UPF0154 protein SAUSA300_1240 (SAUSA300_1240) in Staphylococcus aureus

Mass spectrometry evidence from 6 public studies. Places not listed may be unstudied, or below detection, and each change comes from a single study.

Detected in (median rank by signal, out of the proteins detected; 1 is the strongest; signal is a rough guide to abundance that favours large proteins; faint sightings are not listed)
  cultured cells: #400 of 1400 (6 studies, 130 to 620)

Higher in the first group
  16 h vs 3 h of growth [secreted proteins from Staphylococcus aureus USA300 LAC cultures grown in TSB]: 1.9× (n=4)

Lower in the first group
  6 h vs 3 h of growth [cells of Staphylococcus aureus USA300 LAC grown in TSB]: 1.8× (n=4)
  16 h vs 3 h of growth [cells of Staphylococcus aureus USA300 LAC grown in TSB]: 1.7× (n=4)
  6 h vs 3 h of growth [secreted proteins from Staphylococcus aureus USA300 LAC cultures grown in TSB]: 2.1× (n=4)